## Prostaglandin B2

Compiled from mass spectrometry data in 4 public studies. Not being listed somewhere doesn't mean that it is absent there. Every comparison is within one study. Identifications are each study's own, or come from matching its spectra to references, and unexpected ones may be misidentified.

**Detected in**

* whole animal (Caenorhabditis elegans) [1 study]
* colon mucosa (Homo sapiens) [1 study]
* blood serum (Mus musculus) [1 study]
* blood plasma (Mus musculus) [1 study]